Title: Ubiquitin carboxyl-terminal hydrolase 7 (USP7) in Gallus gallus

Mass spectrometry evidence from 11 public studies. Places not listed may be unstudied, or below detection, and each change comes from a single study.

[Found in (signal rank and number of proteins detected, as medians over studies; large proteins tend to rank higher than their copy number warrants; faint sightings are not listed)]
- bursa of Fabricius (Gallus gallus with Reticuloendotheliosis virus)  rank 82 of 5600 (1 study)
- chondrogenic micromass culture  rank 670 of 5900 (1 study)
- midbrain  rank 690 of 5800 (1 study)
- DT40 cells  rank 660 of 5100 (2 studies, 630 to 690)
- brain  rank 920 of 6300 (1 study)
- DF-1 cells  rank 890 of 2800 (1 study)
- DF-1 cells (Gallus gallus with Infectious bursal disease virus)  rank 1000 of 2900 (1 study)
- breast muscle  rank 770 of 1300 (1 study)
- embryonic fibroblasts  rank 1100 of 2300 (1 study)
- liver  rank 1600 of 5300 (1 study)

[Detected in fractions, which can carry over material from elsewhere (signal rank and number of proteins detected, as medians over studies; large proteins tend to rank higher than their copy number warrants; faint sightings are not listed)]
- DT40 cells, chromatin  rank 730 of 4200 (1 study)

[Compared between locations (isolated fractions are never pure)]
- Gallus gallus embryo cells; migrasomes (trypsin) vs cell body: 1.3x lower (n=2)